**Protein content of mouse one-cell embryos (zygotes) measured on pools of twenty (rows 1–232 of 4640)**

Mouse zygotes are one-cell embryos formed at fertilization, at the very start of the maternal-to-zygotic transition. At this stage the embryo still runs largely on proteins the oocyte stockpiled before ovulation, because only minor zygotic transcription has begun and major genome activation follows at the two-cell stage. Pools of twenty zygotes were lysed and digested on magnetic beads, then measured by label-free data-independent acquisition mass spectrometry.

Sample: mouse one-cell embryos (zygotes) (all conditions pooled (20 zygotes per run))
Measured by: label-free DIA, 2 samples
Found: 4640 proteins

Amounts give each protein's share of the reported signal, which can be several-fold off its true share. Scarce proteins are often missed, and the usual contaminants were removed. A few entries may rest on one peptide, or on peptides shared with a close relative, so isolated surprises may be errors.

Ubb (Polyubiquitin-B)  3%
Ldhb (L-lactate dehydrogenase B chain)  2%
Hsp90ab1 (Heat shock protein HSP 90-beta)  1.9%
Padi6 (Inactive protein-arginine deiminase type-6)  1.9%
Zp2 (Zona pellucida sperm-binding protein 2)  1.6%
Nlrp14 (NACHT, LRR and PYD domains-containing protein 14)  1.5%
Dnmt1 (DNA (cytosine-5)-methyltransferase 1)  1.5%
Nlrp5 (NACHT, LRR and PYD domains-containing protein 5)  1.5%
Tubb4b (Tubulin beta-4B chain)  1.4%
Hsp90b1 (Endoplasmin)  1.4%
Hsp90aa1 (Heat shock protein HSP 90-alpha)  1.4%
Uhrf1 (E3 ubiquitin-protein ligase UHRF1)  1.2%
Ooep (Oocyte-expressed protein homolog)  1.2%
Hspa8 (Heat shock cognate 71 kDa protein)  1.2%
Pdia3 (Protein disulfide-isomerase A3)  1.1%
Pla2g4c (Cytosolic phospholipase A2 gamma)  0.97%
Hspa5 (Endoplasmic reticulum chaperone BiP)  0.93%
Npepps (Puromycin-sensitive aminopeptidase)  0.88%
Pkm (Pyruvate kinase PKM)  0.82%
Eef1a1 (Elongation factor 1-alpha 1)  0.71%
Nlrp4f (NACHT, LRR and PYD domains-containing protein 4F)  0.71%
Pecr (Peroxisomal trans-2-enoyl-CoA reductase)  0.63%
Zp1 (Zona pellucida sperm-binding protein 1)  0.63%
Tuba1a (Tubulin alpha-1A chain)  0.63%
Prdx1 (Peroxiredoxin-1)  0.63%
Skp1 (S-phase kinase-associated protein 1)  0.6%
Actbl2 (Beta-actin-like protein 2)  0.59%
Zp3 (Zona pellucida sperm-binding protein 3)  0.58%
Aldh2 (Aldehyde dehydrogenase, mitochondrial)  0.57%
Akr1b1 (Aldo-keto reductase family 1 member B1)  0.56%
Ldha (L-lactate dehydrogenase A chain)  0.55%
G6pdx (Glucose-6-phosphate 1-dehydrogenase X)  0.53%
Tle6 (Transducin-like enhancer protein 6)  0.53%
Aldh9a1 (4-trimethylaminobutyraldehyde dehydrogenase)  0.52%
Cryl1 (Lambda-crystallin homolog)  0.48%
Prdx4 (Peroxiredoxin-4)  0.46%
Spin1 (Spindlin-1)  0.45%
Tubb2a (Tubulin beta-2A chain)  0.45%
Npm2 (Nucleoplasmin-2)  0.45%
Nlrp4a (NACHT, LRR and PYD domains-containing protein 4A)  0.45%
Rdx (Radixin)  0.44%
Ywhaz (14-3-3 protein zeta/delta)  0.41%
Gdpd1 (Lysophospholipase D GDPD1)  0.38%
Khdc3 (KH domain-containing protein 3)  0.36%
Ddb1 (DNA damage-binding protein 1)  0.36%
Paox (Peroxisomal N(1)-acetyl-spermine/spermidine oxidase)  0.34%
Eef2 (Elongation factor 2)  0.33%
Aass (Alpha-aminoadipic semialdehyde synthase, mitochondrial)  0.33%
Gstm5 (Glutathione S-transferase Mu 5)  0.33%
Hspd1 (60 kDa heat shock protein, mitochondrial)  0.32%
Cul1 (Cullin-1)  0.3%
Ywhag (14-3-3 protein gamma)  0.3%
Prdx2 (Peroxiredoxin-2)  0.3%
Phaf1 (Phagosome assembly factor 1)  0.29%
Gyg1 (Glycogenin-1)  0.29%
Bpgm (Bisphosphoglycerate mutase)  0.28%
Slc25a5 (ADP/ATP translocase 2)  0.27%
Nlrp9b (NACHT, LRR and PYD domains-containing protein 9B)  0.27%
Eif4a1 (Eukaryotic initiation factor 4A-I)  0.26%
Tubb2b (Tubulin beta-2B chain)  0.26%
Gdi2 (Rab GDP dissociation inhibitor beta)  0.26%
Ywhab (14-3-3 protein beta/alpha)  0.25%
Ran (GTP-binding nuclear protein Ran)  0.24%
Uchl1 (Ubiquitin carboxyl-terminal hydrolase isozyme L1)  0.24%
Ggct (Gamma-glutamylcyclotransferase)  0.23%
Cfl1 (Cofilin-1)  0.23%
Ogdh (2-oxoglutarate dehydrogenase complex component E1)  0.23%
P4hb (Protein disulfide-isomerase)  0.22%
Ckb (Creatine kinase B-type)  0.22%
Nudt5 (ADP-sugar pyrophosphatase)  0.21%
Oas1d (Inactive 2'-5'-oligoadenylate synthase 1D)  0.21%
Rufy1 (RUN and FYVE domain-containing protein 1)  0.21%
Tubb6 (Tubulin beta-6 chain)  0.2%
Atp5f1a (ATP synthase F(1) complex subunit alpha, mitochondrial)  0.2%
Mtmr14 (Phosphatidylinositol-3,5-bisphosphate 3-phosphatase MTMR14)  0.2%
Nudc (Nuclear migration protein nudC)  0.2%
Nsf (Vesicle-fusing ATPase)  0.2%
Sugt1 (Protein SGT1 homolog)  0.19%
Ezhip (EZH inhibitory protein)  0.19%
Plaa (Phospholipase A-2-activating protein)  0.19%
Adss2 (Adenylosuccinate synthetase isozyme 2)  0.18%
Cltc (Clathrin heavy chain 1)  0.18%
Hsph1 (Heat shock protein 105 kDa)  0.18%
Pebp1 (Phosphatidylethanolamine-binding protein 1)  0.18%
Aldoa (Fructose-bisphosphate aldolase A)  0.18%
Mdh2 (Malate dehydrogenase, mitochondrial)  0.18%
Acat1 (Acetyl-CoA acetyltransferase, mitochondrial)  0.17%
Rab6a (Ras-related protein Rab-6A)  0.17%
Mvp (Major vault protein)  0.17%
Gmds (GDP-mannose 4,6 dehydratase)  0.16%
Atp5f1b (ATP synthase F(1) complex catalytic subunit beta, mitochondrial)  0.16%
Otub1 (Ubiquitin thioesterase OTUB1)  0.16%
Anxa7 (Annexin A7)  0.16%
Aldh7a1 (Alpha-aminoadipic semialdehyde dehydrogenase)  0.16%
Actg1 (Actin, cytoplasmic 2)  0.16%
Igf2bp2 (Insulin-like growth factor 2 mRNA-binding protein 2)  0.16%
Cand1 (Cullin-associated NEDD8-dissociated protein 1)  0.16%
Dlat (Dihydrolipoyllysine-residue acetyltransferase component of pyruvate dehydrogenase complex, mitochondrial)  0.15%
Oas1c (Inactive 2'-5' oligoadenylate synthetase 1C)  0.15%
Ddx19a (ATP-dependent RNA helicase DDX19A)  0.15%
Miox (Inositol oxygenase)  0.15%
Dld (Dihydrolipoyl dehydrogenase, mitochondrial)  0.14%
Kpnb1 (Importin subunit beta-1)  0.14%
Hspa9 (Stress-70 protein, mitochondrial)  0.14%
Ddx6 (Probable ATP-dependent RNA helicase DDX6)  0.14%
Apeh (Acylamino-acid-releasing enzyme)  0.14%
Pdcd6ip (Programmed cell death 6-interacting protein)  0.14%
Rab7a (Ras-related protein Rab-7a)  0.14%
Cct8 (T-complex protein 1 subunit theta)  0.13%
Rab14 (Ras-related protein Rab-14)  0.13%
Ywhae (14-3-3 protein epsilon)  0.13%
Slc25a31 (ADP/ATP translocase 4)  0.13%
Slc25a3 (Solute carrier family 25 member 3)  0.13%
Calr (Calreticulin)  0.13%
Dlst (Dihydrolipoyllysine-residue succinyltransferase component of 2-oxoglutarate dehydrogenase complex, mitochondrial)  0.13%
Tmem14c (Transmembrane protein 14C)  0.12%
Vcp (Transitional endoplasmic reticulum ATPase)  0.12%
Vat1 (Synaptic vesicle membrane protein VAT-1 homolog)  0.12%
Ldhc (L-lactate dehydrogenase C chain)  0.12%
Galm (Galactose mutarotase)  0.12%
Psmd5 (26S proteasome non-ATPase regulatory subunit 5)  0.12%
Prpf3 (U4/U6 small nuclear ribonucleoprotein Prp3)  0.12%
Anxa6 (Annexin A6)  0.12%
Uba1 (Ubiquitin-like modifier-activating enzyme 1)  0.12%
Kbtbd8 (Kelch repeat and BTB domain-containing protein 8)  0.11%
Acox3 (Peroxisomal acyl-coenzyme A oxidase 3)  0.11%
Canx (Calnexin)  0.11%
Wdr1 (WD repeat-containing protein 1)  0.11%
Myh9 (Myosin-9)  0.11%
Pdia4 (Protein disulfide-isomerase A4)  0.11%
Eef1d (Elongation factor 1-delta)  0.11%
Rab1a (Ras-related protein Rab-1A)  0.11%
Arf3 (ADP-ribosylation factor 3)  0.11%
Pgs1 (CDP-diacylglycerol--glycerol-3-phosphate 3-phosphatidyltransferase, mitochondrial)  0.11%
Rhpn2 (Rhophilin-2)  0.11%
Hspa4 (Heat shock 70 kDa protein 4)  0.11%
Ube2k (Ubiquitin-conjugating enzyme E2 K)  0.11%
Tkt (Transketolase)  0.11%
Gsta1 (Glutathione S-transferase A1)  0.11%
Pdia6 (Protein disulfide-isomerase A6)  0.1%
Tcp1 (T-complex protein 1 subunit alpha)  0.1%
Gda (Guanine deaminase)  0.1%
Arg2 (Arginase-2, mitochondrial)  0.1%
Pfn1 (Profilin-1)  0.099%
Cct3 (T-complex protein 1 subunit gamma)  0.098%
Prdx5 (Peroxiredoxin-5, mitochondrial)  0.098%
Eno1 (Alpha-enolase)  0.098%
Akr1a1 (Aldo-keto reductase family 1 member A1)  0.096%
Rab3d (Ras-related protein Rab-3D)  0.096%
Idh3a (Isocitrate dehydrogenase [NAD] subunit alpha, mitochondrial)  0.095%
Cct6a (T-complex protein 1 subunit zeta)  0.094%
Immt (MICOS complex subunit Mic60)  0.094%
Dnm1l (Dynamin-1-like protein)  0.094%
Cct4 (T-complex protein 1 subunit delta)  0.093%
Arf5 (ADP-ribosylation factor 5)  0.093%
Fbxw15 (F-box/WD repeat-containing protein 15)  0.092%
Cct2 (T-complex protein 1 subunit beta)  0.092%
Eef1g (Elongation factor 1-gamma)  0.092%
Daglb (Diacylglycerol lipase-beta)  0.092%
Ybx2 (Y-box-binding protein 2)  0.092%
Hyou1 (Hypoxia up-regulated protein 1)  0.092%
Gapdh (Glyceraldehyde-3-phosphate dehydrogenase)  0.09%
Znf496 (Zinc finger protein 496)  0.09%
Mdh1 (Malate dehydrogenase, cytoplasmic)  0.09%
Gps1 (COP9 signalosome complex subunit 1)  0.089%
Rbbp4 (Histone-binding protein RBBP4)  0.088%
Ahsa1 (Activator of 90 kDa heat shock protein ATPase homolog 1)  0.087%
Ahcy (Adenosylhomocysteinase)  0.087%
Phb1 (Prohibitin 1)  0.085%
Ak4 (Adenylate kinase 4, mitochondrial)  0.085%
Pls1 (Plastin-1)  0.084%
Impdh2 (Inosine-5'-monophosphate dehydrogenase 2)  0.084%
Ak2 (Adenylate kinase 2, mitochondrial)  0.083%
Pcbp1 (Poly(rC)-binding protein 1)  0.082%
Hsd17b4 (Peroxisomal multifunctional enzyme type 2)  0.082%
Nap1l4 (Nucleosome assembly protein 1-like 4)  0.081%
Nsfl1c (NSFL1 cofactor p47)  0.081%
Ddx3x (ATP-dependent RNA helicase DDX3X)  0.08%
Cs (Citrate synthase, mitochondrial)  0.08%
Lonp1 (Lon protease homolog, mitochondrial)  0.08%
Phb2 (Prohibitin-2)  0.079%
Hadhb (Trifunctional enzyme subunit beta, mitochondrial)  0.079%
Ddost (Dolichyl-diphosphooligosaccharide--protein glycosyltransferase 48 kDa subunit)  0.079%
Rab11b (Ras-related protein Rab-11B)  0.079%
Cops3 (COP9 signalosome complex subunit 3)  0.078%
Bub1b (Mitotic checkpoint serine/threonine-protein kinase BUB1 beta)  0.078%
Rhot1 (Mitochondrial Rho GTPase 1)  0.077%
Cyb5r3 (NADH-cytochrome b5 reductase 3)  0.077%
Get3 (ATPase GET3)  0.077%
Thop1 (Thimet oligopeptidase)  0.077%
Rgn (Regucalcin)  0.076%
Fahd2a (Oxaloacetate tautomerase Fahd2a, mitochondrial)  0.076%
Myl6 (Myosin light polypeptide 6)  0.076%
Copa (Coatomer subunit alpha)  0.075%
Flnb (Filamin-B)  0.075%
Ube2d2 (Ubiquitin-conjugating enzyme E2 D2)  0.075%
Fabp5 (Fatty acid-binding protein 5)  0.074%
Fh (Fumarate hydratase, mitochondrial)  0.073%
Lcp1 (Plastin-2)  0.072%
Copb2 (Coatomer subunit beta')  0.072%
Gnpda2 (Glucosamine-6-phosphate deaminase 2)  0.072%
Myh10 (Myosin-10)  0.072%
Dppa5a (Developmental pluripotency-associated protein 5A)  0.071%
Prrc2c (Protein PRRC2C)  0.07%
Rack1 (Small ribosomal subunit protein RACK1)  0.07%
Ywhaq (14-3-3 protein theta)  0.069%
Parl (Presenilin-associated rhomboid-like protein, mitochondrial)  0.069%
Afg3l2 (Mitochondrial inner membrane m-AAA protease component AFG3L2)  0.067%
Fxr1 (RNA-binding protein FXR1)  0.067%
Fxr2 (RNA-binding protein FXR2)  0.067%
Atp2a2 (Sarcoplasmic/endoplasmic reticulum calcium ATPase 2)  0.067%
Nexn (Nexilin)  0.067%
Rpl8 (Large ribosomal subunit protein uL2)  0.066%
Gars1 (Glycine--tRNA ligase)  0.066%
Ganab (Neutral alpha-glucosidase AB)  0.066%
Cfl2 (Cofilin-2)  0.066%
Edc4 (Enhancer of mRNA-decapping protein 4)  0.066%
Vdac3 (Non-selective voltage-gated ion channel VDAC3)  0.065%
Tubb5 (Tubulin beta-5 chain)  0.065%
Dnaja2 (DnaJ homolog subfamily A member 2)  0.065%
Rnf114 (E3 ubiquitin-protein ligase RNF114)  0.064%
Tbc1d15 (TBC1 domain family member 15)  0.063%
Vamp7 (Vesicle-associated membrane protein 7)  0.063%
Txnrd1 (Thioredoxin reductase 1, cytoplasmic)  0.063%
Qars1 (Glutamine--tRNA ligase)  0.063%
Ppp2r1a (Serine/threonine-protein phosphatase 2A 65 kDa regulatory subunit A alpha isoform)  0.063%
Rps3 (Small ribosomal subunit protein uS3)  0.062%
Usp9x (Ubiquitin carboxyl-terminal hydrolase 9X)  0.062%
Cct7 (T-complex protein 1 subunit eta)  0.062%
Akr7a2 (Aflatoxin B1 aldehyde reductase member 2)  0.061%
Stip1 (Stress-induced-phosphoprotein 1)  0.061%
Dcaf8 (DDB1- and CUL4-associated factor 8)  0.06%

Among the most abundant proteins are components of the subcortical maternal complex (Padi6, Nlrp5, Ooep, Tle6, Khdc3) and other maternal-effect factors such as Nlrp14, Npm2, Dnmt1 and Uhrf1, all typical of oocyte-derived stores. The zona pellucida glycoproteins Zp1, Zp2 and Zp3 rank high, suggesting the zygotes were measured with their zona. Ldhb and Pla2g4c are also among the leading proteins. The two runs are technical repeats of the same pooled material, not independent biological samples.